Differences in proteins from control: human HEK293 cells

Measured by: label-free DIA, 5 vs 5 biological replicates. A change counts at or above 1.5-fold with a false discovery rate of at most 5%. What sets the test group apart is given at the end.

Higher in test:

| Gene | Protein name | Factor | Same direction in |
| --- | --- | --- | --- |
| ALDH1L2 | Mitochondrial 10-formyltetrahydrofolate dehydrogenase | 3x | 5/5 |
| ANXA1 | Annexin A1 | 2.7x | 5/5 |
| SLC7A11 | Cystine/glutamate transporter | 2.5x | 5/5 |
| ASS1 | Argininosuccinate synthase | 2.4x | 5/5 |
| IFRD1 | Interferon-related developmental regulator 1 | 2.2x | 5/5 |
| SELENOH | Selenoprotein H | 2.2x | 5/5 |
| MRC2 | C-type mannose receptor 2 | 2.2x | 4/4 |
| CD99 | CD99 antigen | 2.1x | 5/5 |
| CTH | Cystathionine gamma-lyase | 2x | 5/5 |
| FTL | Ferritin light chain | 1.9x | 5/5 |
| PCK2 | Phosphoenolpyruvate carboxykinase [GTP], mitochondrial | 1.9x | 5/5 |
| NEBL | Nebulette | 1.9x | 5/5 |
| NGFR | Tumor necrosis factor receptor superfamily member 16 | 1.9x | 3/3 |
| PSPH | Phosphoserine phosphatase | 1.8x | 5/5 |
| ZFYVE19 | Abscission/NoCut checkpoint regulator | 1.8x | 4/4 |
| P2RX4 | P2X purinoceptor 4 | 1.8x | 4/4 |
| ASNS | Asparagine synthetase [glutamine-hydrolyzing] | 1.8x | 5/5 |
| CSPG4 | Chondroitin sulfate proteoglycan 4 | 1.8x | 4/4 |
| SDSL | Serine dehydratase-like | 1.7x | 5/5 |
| SRF | Serum response factor | 1.7x | 4/4 |
| SLC1A4 | Neutral amino acid transporter A | 1.7x | 5/5 |
| GLUL | Glutamine synthetase | 1.7x | 5/5 |
| SELENOM | Selenoprotein M | 1.7x | 5/5 |
| SPON1 | Spondin-1 | 1.7x | 5/5 |
| KBTBD2 | Kelch repeat and BTB domain-containing protein 2 | 1.7x | 3/3 |
| HSPA2 | Heat shock-related 70 kDa protein 2 | 1.7x | 5/5 |
| TM7SF3 | Transmembrane 7 superfamily member 3 | 1.6x | 4/4 |
| ANXA3 | Annexin A3 | 1.6x | 5/5 |
| INPP4B | Inositol polyphosphate 4-phosphatase type II | 1.6x | 4/4 |
| MON1B | Vacuolar fusion protein MON1 homolog B | 1.6x | 4/4 |
| MAGED2 | Melanoma-associated antigen D2 | 1.6x | 5/5 |
| PTER | N-acetyltaurine hydrolase | 1.6x | 5/5 |
| AIG1 | Androgen-induced gene 1 protein | 1.6x | 2/2 |
| ANXA4 | Annexin A4 | 1.6x | 5/5 |
| PSAT1 | Phosphoserine aminotransferase | 1.6x | 5/5 |
| TPPP | Tubulin polymerization-promoting protein | 1.6x | 3/3 |
| CRMP1 | Dihydropyrimidinase-related protein 1 | 1.6x | 5/5 |
| GPX1 | Glutathione peroxidase 1 | 1.6x | 5/5 |
| SMTN | Smoothelin | 1.6x | 5/5 |
| HOMEZ | Homeobox and leucine zipper protein Homez | 1.6x | 4/4 |
| BST2 | Bone marrow stromal antigen 2 | 1.6x | 5/5 |
| DPYSL4 | Dihydropyrimidinase-related protein 4 | 1.6x | 5/5 |
| PHGDH | D-3-phosphoglycerate dehydrogenase | 1.6x | 5/5 |
| CRYL1 | Lambda-crystallin homolog | 1.5x | 5/5 |
| EML3 | Echinoderm microtubule-associated protein-like 3 | 1.5x | 5/5 |
| ATF3 | Cyclic AMP-dependent transcription factor ATF-3 | 1.5x | 5/5 |
| STOM | Stomatin | 1.5x | 5/5 |
| INPP1 | Inositol polyphosphate 1-phosphatase | 1.5x | 5/5 |
| DOCK6 | Dedicator of cytokinesis protein 6 | 1.5x | 4/4 |
| RADX | RPA-related protein RADX | 1.5x | 5/5 |
| YARS1 | Tyrosine--tRNA ligase, cytoplasmic | 1.5x | 5/5 |
| EIF4EBP1 | Eukaryotic translation initiation factor 4E-binding protein 1 | 1.5x | 5/5 |

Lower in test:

| Gene name | Description | Factor | Same direction in |
| --- | --- | --- | --- |
| TIMM17A | Mitochondrial import inner membrane translocase subunit Tim17-A | 2.5x | 5/5 |
| FADS2 | Acyl-CoA 6-desaturase | 2.5x | 5/5 |
| TRABD | TraB domain-containing protein | 2.5x | 5/5 |
| ACAD10 | Acyl-CoA dehydrogenase family member 10 | 2.4x | 2/2 |
| MTCH1 | Mitochondrial carrier homolog 1 | 2.4x | 5/5 |
| HSDL1 | Inactive hydroxysteroid dehydrogenase-like protein 1 | 2.4x | 5/5 |
| MARCHF5 | E3 ubiquitin-protein ligase MARCHF5 | 2.3x | 4/4 |
| COX11 | Cytochrome c oxidase assembly protein COX11, mitochondrial | 2.3x | 5/5 |
| ENDOG | Endonuclease G, mitochondrial | 2.3x | 5/5 |
| TMEM186 | Transmembrane protein 186 | 2.2x | 3/3 |
| TDRKH | Tudor and KH domain-containing protein | 2.2x | 5/5 |
| MT-ND4 | NADH-ubiquinone oxidoreductase chain 4 | 2.1x | 5/5 |
| NFU1 | NFU1 iron-sulfur cluster scaffold homolog, mitochondrial | 2.1x | 5/5 |
| HIGD2A | HIG1 domain family member 2A, mitochondrial | 2.1x | 3/3 |
| MRPL30 | Large ribosomal subunit protein uL30m | 2.1x | 5/5 |
| PYROXD1 | Pyridine nucleotide-disulfide oxidoreductase domain-containing protein 1 | 2.1x | 3/3 |
| FREM2 | FRAS1-related extracellular matrix protein 2 | 2.1x | 3/3 |
| C15orf61 | Uncharacterized protein C15orf61 | 2.1x | 2/2 |
| MTFP1 | Mitochondrial fission process protein 1 | 2.1x | 5/5 |
| METTL15 | 12S rRNA N(4)-cytidine methyltransferase METTL15 | 2x | 5/5 |
| MAP7D2 | MAP7 domain-containing protein 2 | 2x | 5/5 |
| MTRF1L | Peptide chain release factor 1-like, mitochondrial | 2x | 4/4 |
| DDX28 | Probable ATP-dependent RNA helicase DDX28 | 2x | 5/5 |
| ADIPOR1 | Adiponectin receptor protein 1 | 2x | 5/5 |
| ATP5MK | ATP synthase F(0) complex subunit k, mitochondrial | 2x | 5/5 |
| MT-ATP6 | ATP synthase F(0) complex subunit a | 2x | 5/5 |
| MFAP3 | Microfibril-associated glycoprotein 3 | 1.9x | 4/4 |
| PTGR3 | Prostaglandin reductase 3 | 1.9x | 5/5 |
| TIMM21 | Mitochondrial import inner membrane translocase subunit Tim21 | 1.9x | 4/4 |
| MRPL28 | Large ribosomal subunit protein bL28m | 1.9x | 5/5 |
| ABCB8 | Mitochondrial potassium channel ATP-binding subunit | 1.9x | 3/3 |
| MRPS24 | Small ribosomal subunit protein uS3m | 1.9x | 5/5 |
| CISD3 | CDGSH iron-sulfur domain-containing protein 3, mitochondrial | 1.9x | 4/4 |
| DHODH | Dihydroorotate dehydrogenase (quinone), mitochondrial | 1.9x | 5/5 |
| PUSL1 | tRNA pseudouridine synthase-like 1 | 1.9x | 4/4 |
| UQCC4 | Ubiquinol-cytochrome c reductase complex assembly factor 4 | 1.9x | 5/5 |
| FAR1 | Fatty acyl-CoA reductase 1 | 1.9x | 5/5 |
| MRPL27 | Large ribosomal subunit protein bL27m | 1.9x | 5/5 |
| ATP5ME | ATP synthase F(0) complex subunit e, mitochondrial | 1.9x | 5/5 |
| ATP5PD | ATP synthase peripheral stalk subunit d, mitochondrial | 1.9x | 5/5 |
| MRPL14 | Large ribosomal subunit protein uL14m | 1.9x | 5/5 |
| CCDC51 | Mitochondrial potassium channel | 1.9x | 5/5 |
| ATP5MF | ATP synthase F(0) complex subunit f, mitochondrial | 1.8x | 5/5 |
| MT-ATP8 | ATP synthase F(0) complex subunit 8 | 1.8x | 5/5 |
| MPHOSPH9 | M-phase phosphoprotein 9 | 1.8x | 4/4 |
| MRPS10 | Small ribosomal subunit protein uS10m | 1.8x | 5/5 |
| NOA1 | Nitric oxide-associated protein 1 | 1.8x | 4/4 |
| MTARC1 | Mitochondrial amidoxime-reducing component 1 | 1.8x | 5/5 |
| ATP5PO | ATP synthase peripheral stalk subunit OSCP, mitochondrial | 1.8x | 5/5 |
| OXA1L | Mitochondrial inner membrane protein OXA1L | 1.8x | 5/5 |
| SCD | Stearoyl-CoA desaturase | 1.8x | 5/5 |
| MRPL41 | Large ribosomal subunit protein mL41 | 1.8x | 5/5 |
| NT5C3A | Cytosolic 5'-nucleotidase 3A | 1.8x | 5/5 |
| COX7A2 | Cytochrome c oxidase subunit 7A2, mitochondrial | 1.8x | 5/5 |
| MT-ND5 | NADH-ubiquinone oxidoreductase chain 5 | 1.8x | 5/5 |
| BNIP3 | BCL2/adenovirus E1B 19 kDa protein-interacting protein 3 | 1.8x | 3/3 |
| SLC25A33 | Solute carrier family 25 member 33 | 1.8x | 5/5 |
| MRPS33 | Small ribosomal subunit protein mS33 | 1.8x | 4/4 |
| MRPL23 | Large ribosomal subunit protein uL23m | 1.8x | 5/5 |
| NDUFB3 | NADH dehydrogenase [ubiquinone] 1 beta subcomplex subunit 3 | 1.8x | 5/5 |
| MRPS14 | Small ribosomal subunit protein uS14m | 1.8x | 5/5 |
| MRM1 | rRNA methyltransferase 1, mitochondrial | 1.8x | 5/5 |
| SCO2 | Protein SCO2 homolog, mitochondrial | 1.8x | 5/5 |
| ATP5PB | ATP synthase peripheral stalk subunit b, mitochondrial | 1.8x | 5/5 |
| MTCH2 | Mitochondrial carrier homolog 2 | 1.8x | 5/5 |
| CDK5RAP1 | Mitochondrial tRNA methylthiotransferase CDK5RAP1 | 1.8x | 5/5 |
| MCU | Calcium uniporter protein, mitochondrial | 1.8x | 5/5 |
| NDUFB7 | NADH dehydrogenase [ubiquinone] 1 beta subcomplex subunit 7 | 1.7x | 5/5 |
| ATP5F1A | ATP synthase F(1) complex subunit alpha, mitochondrial | 1.7x | 5/5 |
| TMEM126A | Transmembrane protein 126A | 1.7x | 5/5 |
| MRPL3 | Large ribosomal subunit protein uL3m | 1.7x | 5/5 |
| MRPL22 | Large ribosomal subunit protein uL22m | 1.7x | 5/5 |
| MRPS7 | Small ribosomal subunit protein uS7m | 1.7x | 5/5 |
| IREB2 | Iron-responsive element-binding protein 2 | 1.7x | 4/4 |
| HSF2 | Heat shock factor protein 2 | 1.7x | 2/2 |
| TOMM20 | Mitochondrial import receptor subunit TOM20 homolog | 1.7x | 5/5 |
| MRPS17 | Small ribosomal subunit protein uS17m | 1.7x | 5/5 |
| MRPL38 | Large ribosomal subunit protein mL38 | 1.7x | 5/5 |
| MRPL47 | Large ribosomal subunit protein uL29m | 1.7x | 5/5 |
| MRPL17 | Large ribosomal subunit protein bL17m | 1.7x | 5/5 |
| TIMM17B | Mitochondrial import inner membrane translocase subunit Tim17-B | 1.7x | 5/5 |
| TMEM11 | Transmembrane protein 11, mitochondrial | 1.7x | 5/5 |
| MRPL18 | Large ribosomal subunit protein uL18m | 1.7x | 5/5 |
| LETMD1 | LETM1 domain-containing protein 1 | 1.7x | 4/4 |
| ATP5MG | ATP synthase F(0) complex subunit g, mitochondrial | 1.7x | 5/5 |
| MRM2 | rRNA methyltransferase 2, mitochondrial | 1.7x | 4/4 |
| TWNK | Twinkle mtDNA helicase | 1.7x | 5/5 |
| MRPS11 | Small ribosomal subunit protein uS11m | 1.7x | 5/5 |
| ALKBH1 | Nucleic acid dioxygenase ALKBH1 | 1.7x | 4/4 |
| ERAL1 | GTPase Era, mitochondrial | 1.7x | 5/5 |
| MRPL32 | Large ribosomal subunit protein bL32m | 1.7x | 3/3 |
| MRPL34 | Large ribosomal subunit protein bL34m | 1.7x | 5/5 |
| TMEM70 | Transmembrane protein 70, mitochondrial | 1.7x | 5/5 |
| TEFM | Transcription elongation factor, mitochondrial | 1.7x | 4/4 |
| ZFAND5 | AN1-type zinc finger protein 5 | 1.7x | 5/5 |
| MRPL48 | Large ribosomal subunit protein mL48 | 1.7x | 5/5 |
| MRPS23 | Small ribosomal subunit protein mS23 | 1.7x | 5/5 |
| DHDDS | Dehydrodolichyl diphosphate synthase complex subunit DHDDS | 1.7x | 5/5 |
| MRPS30 | Large ribosomal subunit protein mL65 | 1.7x | 5/5 |
| EMC9 | ER membrane protein complex subunit 9 | 1.7x | 5/5 |
| MRPL39 | Large ribosomal subunit protein mL39 | 1.7x | 5/5 |
| NDUFC2 | NADH dehydrogenase [ubiquinone] 1 subunit C2 | 1.7x | 5/5 |
| ATP5F1B | ATP synthase F(1) complex subunit beta, mitochondrial | 1.7x | 5/5 |
| FECH | Ferrochelatase, mitochondrial | 1.7x | 5/5 |
| MRPL16 | Large ribosomal subunit protein uL16m | 1.7x | 5/5 |
| ATP5MJ | ATP synthase F(0) complex subunit j, mitochondrial | 1.7x | 5/5 |
| MRPL37 | Large ribosomal subunit protein mL37 | 1.7x | 5/5 |
| MRPS12 | Small ribosomal subunit protein uS12m | 1.7x | 5/5 |
| MRPL24 | Large ribosomal subunit protein uL24m | 1.7x | 5/5 |
| COX5B | Cytochrome c oxidase subunit 5B, mitochondrial | 1.7x | 5/5 |
| KBTBD7 | Kelch repeat and BTB domain-containing protein 7 | 1.7x | 2/2 |
| MRPS35 | Small ribosomal subunit protein mS35 | 1.7x | 5/5 |
| MRPL15 | Large ribosomal subunit protein uL15m | 1.7x | 5/5 |
| MRPS9 | Small ribosomal subunit protein uS9m | 1.7x | 5/5 |
| NME4 | Nucleoside diphosphate kinase, mitochondrial | 1.7x | 5/5 |
| GTPBP10 | GTP-binding protein 10 | 1.7x | 5/5 |
| PTOV1 | Prostate tumor-overexpressed gene 1 protein | 1.7x | 5/5 |
| EXOG | Nuclease EXOG, mitochondrial | 1.7x | 4/4 |
| SLC25A1 | Tricarboxylate transport protein, mitochondrial | 1.7x | 5/5 |
| MRPL45 | Large ribosomal subunit protein mL45 | 1.6x | 5/5 |
| MRPL35 | Large ribosomal subunit protein bL35m | 1.6x | 5/5 |
| TMEM65 | Transmembrane protein 65 | 1.6x | 5/5 |
| MRPL44 | Large ribosomal subunit protein mL44 | 1.6x | 5/5 |
| NDUFB11 | NADH dehydrogenase [ubiquinone] 1 beta subcomplex subunit 11, mitochondrial | 1.6x | 5/5 |
| MRPL19 | Large ribosomal subunit protein bL19m | 1.6x | 5/5 |
| ECD | Protein ecdysoneless homolog | 1.6x | 5/5 |
| MTG2 | Mitochondrial ribosome-associated GTPase 2 | 1.6x | 3/3 |
| MED11 | Mediator of RNA polymerase II transcription subunit 11 | 1.6x | 5/5 |
| MICU2 | Calcium uptake protein 2, mitochondrial | 1.6x | 4/4 |
| MRPS6 | Small ribosomal subunit protein bS6m | 1.6x | 5/5 |
| MRPL20 | Large ribosomal subunit protein bL20m | 1.6x | 5/5 |
| MTG1 | Mitochondrial ribosome-associated GTPase 1 | 1.6x | 5/5 |
| MRPS2 | Small ribosomal subunit protein uS2m | 1.6x | 5/5 |
| DNA2 | DNA replication ATP-dependent helicase/nuclease DNA2 | 1.6x | 5/5 |
| MRPL13 | Large ribosomal subunit protein uL13m | 1.6x | 5/5 |
| METTL17 | Ribosome assembly protein METTL17, mitochondrial | 1.6x | 5/5 |
| ATP5PF | ATP synthase peripheral stalk subunit F6, mitochondrial | 1.6x | 5/5 |
| GK | Glycerol kinase | 1.6x | 5/5 |
| NDUFB2 | NADH dehydrogenase [ubiquinone] 1 beta subcomplex subunit 2, mitochondrial | 1.6x | 5/5 |
| MT-CO2 | Cytochrome c oxidase subunit 2 | 1.6x | 5/5 |
| MRPL2 | Large ribosomal subunit protein uL2m | 1.6x | 5/5 |
| MTFR1L | Mitochondrial fission regulator 1-like | 1.6x | 5/5 |
| MRPS31 | Small ribosomal subunit protein mS31 | 1.6x | 5/5 |
| PTCD3 | Small ribosomal subunit protein mS39 | 1.6x | 5/5 |
| NDUFA9 | NADH dehydrogenase [ubiquinone] 1 alpha subcomplex subunit 9, mitochondrial | 1.6x | 5/5 |
| NDUFB6 | NADH dehydrogenase [ubiquinone] 1 beta subcomplex subunit 6 | 1.6x | 5/5 |
| NDUFA11 | NADH dehydrogenase [ubiquinone] 1 alpha subcomplex subunit 11 | 1.6x | 5/5 |
| TIMM23 | Mitochondrial import inner membrane translocase subunit Tim23 | 1.6x | 5/5 |
| ATP5F1C | ATP synthase F(1) complex subunit gamma, mitochondrial | 1.6x | 5/5 |
| MRPS5 | Small ribosomal subunit protein uS5m | 1.6x | 5/5 |
| MTO1 | 5-taurinomethyluridine-[tRNA] synthase subunit MTO1, mitochondrial | 1.6x | 4/4 |
| COMTD1 | Catechol O-methyltransferase domain-containing protein 1 | 1.6x | 5/5 |
| DNAJC11 | DnaJ homolog subfamily C member 11 | 1.6x | 5/5 |
| ATAD3B | ATPase family AAA domain-containing protein 3B | 1.6x | 5/5 |
| MRPS18A | Large ribosomal subunit protein mL66 | 1.6x | 5/5 |
| NUS1 | Dehydrodolichyl diphosphate synthase complex subunit NUS1 | 1.6x | 4/4 |
| COX6C | Cytochrome c oxidase subunit 6C | 1.6x | 5/5 |
| MRPL58 | Large ribosomal subunit protein mL62 | 1.6x | 5/5 |
| MRPL9 | Large ribosomal subunit protein bL9m | 1.6x | 5/5 |
| PEX3 | Peroxisomal biogenesis factor 3 | 1.6x | 5/5 |
| MRPL21 | Large ribosomal subunit protein bL21m | 1.6x | 5/5 |
| FASTKD2 | FAST kinase domain-containing protein 2, mitochondrial | 1.6x | 5/5 |
| MGST1 | Microsomal glutathione S-transferase 1 | 1.6x | 5/5 |
| COA1 | Cytochrome c oxidase assembly factor 1 homolog | 1.6x | 4/4 |
| RHOT2 | Mitochondrial Rho GTPase 2 | 1.6x | 5/5 |
| CAPN7 | Calpain-7 | 1.6x | 5/5 |
| ACSL4 | Long-chain-fatty-acid--CoA ligase 4 | 1.6x | 5/5 |
| DAP3 | Small ribosomal subunit protein mS29 | 1.6x | 5/5 |
| NEO1 | Neogenin | 1.6x | 3/3 |
| MRM3 | rRNA methyltransferase 3, mitochondrial | 1.6x | 5/5 |
| NDUFB4 | NADH dehydrogenase [ubiquinone] 1 beta subcomplex subunit 4 | 1.6x | 5/5 |
| MRPS15 | Small ribosomal subunit protein uS15m | 1.6x | 5/5 |
| COX15 | Heme A synthase COX15 | 1.6x | 5/5 |
| MRPL40 | Large ribosomal subunit protein mL40 | 1.6x | 5/5 |
| MCCC2 | Methylcrotonoyl-CoA carboxylase beta chain, mitochondrial | 1.6x | 5/5 |
| DARS2 | Aspartate--tRNA ligase, mitochondrial | 1.6x | 5/5 |
| TOMM5 | Mitochondrial import receptor subunit TOM5 homolog | 1.6x | 5/5 |
| MRPS22 | Small ribosomal subunit protein mS22 | 1.6x | 5/5 |
| NDUFA4 | Cytochrome c oxidase subunit NDUFA4 | 1.6x | 5/5 |
| MRPS16 | Small ribosomal subunit protein bS16m | 1.6x | 5/5 |
| MRPL50 | Large ribosomal subunit protein mL50 | 1.6x | 5/5 |
| LYRM4 | LYR motif-containing protein 4 | 1.6x | 5/5 |
| OBI1 | ORC ubiquitin ligase 1 | 1.5x | 4/4 |
| CYB5A | Cytochrome b5 | 1.5x | 5/5 |
| MALSU1 | Mitochondrial assembly of ribosomal large subunit protein 1 | 1.5x | 4/4 |
| COA3 | Cytochrome c oxidase assembly factor 3 homolog, mitochondrial | 1.5x | 5/5 |
| SLC25A32 | Solute carrier family 25 member 32 | 1.5x | 4/4 |
| MRPL43 | Large ribosomal subunit protein mL43 | 1.5x | 5/5 |
| PAIP2 | Polyadenylate-binding protein-interacting protein 2 | 1.5x | 5/5 |
| NDUFA12 | NADH dehydrogenase [ubiquinone] 1 alpha subcomplex subunit 12 | 1.5x | 5/5 |
| MRPL52 | Large ribosomal subunit protein mL52 | 1.5x | 4/4 |
| MRPL49 | Large ribosomal subunit protein mL49 | 1.5x | 5/5 |
| MRPS34 | Small ribosomal subunit protein mS34 | 1.5x | 5/5 |
| TIMM50 | Mitochondrial import inner membrane translocase subunit TIM50 | 1.5x | 5/5 |
| MRPS27 | Small ribosomal subunit protein mS27 | 1.5x | 5/5 |
| POLDIP2 | Polymerase delta-interacting protein 2 | 1.5x | 5/5 |
| MICU1 | Calcium uptake protein 1, mitochondrial | 1.5x | 5/5 |
| MMACHC | Cyanocobalamin reductase / alkylcobalamin dealkylase | 1.5x | 5/5 |
| MPC2 | Mitochondrial pyruvate carrier 2 | 1.5x | 5/5 |
| PIK3R3 | Phosphatidylinositol 3-kinase regulatory subunit gamma | 1.5x | 4/4 |
| SKA1 | SKA complex subunit 1 | 1.5x | 4/4 |
| MRPL11 | Large ribosomal subunit protein uL11m | 1.5x | 5/5 |
| CHCHD1 | Small ribosomal subunit protein mS37 | 1.5x | 5/5 |
| OSGEPL1 | tRNA N6-adenosine threonylcarbamoyltransferase, mitochondrial | 1.5x | 4/4 |
| NDUFB10 | NADH dehydrogenase [ubiquinone] 1 beta subcomplex subunit 10 | 1.5x | 5/5 |
| CLUH | Clustered mitochondria protein homolog | 1.5x | 5/5 |
| TMEM177 | Transmembrane protein 177 | 1.5x | 5/5 |
| NDUFV1 | NADH dehydrogenase [ubiquinone] flavoprotein 1, mitochondrial | 1.5x | 5/5 |
| ME2 | NAD-dependent malic enzyme, mitochondrial | 1.5x | 5/5 |
| ATP5F1D | ATP synthase F(1) complex subunit delta, mitochondrial | 1.5x | 5/5 |
| RHOT1 | Mitochondrial Rho GTPase 1 | 1.5x | 5/5 |
| MRPS18B | Small ribosomal subunit protein mS40 | 1.5x | 5/5 |
| ABAT | 4-aminobutyrate aminotransferase, mitochondrial | 1.5x | 4/4 |
| FASTKD5 | FAST kinase domain-containing protein 5, mitochondrial | 1.5x | 5/5 |
| FDFT1 | Squalene synthase | 1.5x | 5/5 |
| ATAD1 | Outer mitochondrial transmembrane helix translocase | 1.5x | 5/5 |
| TOMM22 | Mitochondrial import receptor subunit TOM22 homolog | 1.5x | 5/5 |
| DMAC2 | Distal membrane-arm assembly complex protein 2 | 1.5x | 4/4 |
| ATP5F1E/ATP5F1EP2 | ATP synthase F(1) complex subunit epsilon, mitochondrial | 1.5x | 5/5 |
| MRPL57 | Large ribosomal subunit protein mL63 | 1.5x | 5/5 |
| COLEC12 | Collectin-12 | 1.5x | 5/5 |
| CYP51A1 | Lanosterol 14-alpha demethylase | 1.5x | 5/5 |
| COX7C | Cytochrome c oxidase subunit 7C, mitochondrial | 1.5x | 5/5 |
| GADD45GIP1 | Large ribosomal subunit protein mL64 | 1.5x | 5/5 |
| MRPS28 | Small ribosomal subunit protein bS1m | 1.5x | 5/5 |
| SDHC | Succinate dehydrogenase cytochrome b560 subunit, mitochondrial | 1.5x | 4/4 |
| MRPS25 | Small ribosomal subunit protein mS25 | 1.5x | 5/5 |
| NDUFB8 | NADH dehydrogenase [ubiquinone] 1 beta subcomplex subunit 8, mitochondrial | 1.5x | 5/5 |

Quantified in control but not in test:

| Gene | Protein name | Replicates detected |
| --- | --- | --- |
| MFN2 | Mitofusin-2 | 5/5 |

The two groups: MFN2 knockout vs wild type. Mitofusin 2 (MFN2) is an outer mitochondrial membrane GTPase needed for mitochondrial fusion and is mutated in Charcot-Marie-Tooth disease type 2A. HEK293 cells lacking MFN2 were compared with wild-type cells by label-free whole-cell proteomics. A rescue line that re-expresses MFN2 makes it possible to test whether changes are due to MFN2 itself rather than to the knockout clone.

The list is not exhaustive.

Many proteins that rise in the knockout are amino-acid and one-carbon metabolism enzymes and transporters typical of the ATF4-driven integrated stress response, such as ASNS, PSAT1, PSPH, CTH, SLC7A11, SLC1A4 and ALDH1L2. Those that fall are mostly mitochondrial, including import components (TIMM17A, TIMM21), OXPHOS subunits and mitoribosomal proteins, in line with reduced mitochondrial mass. MFN2 re-expression reverses most of these changes, which argues against a clonal artefact.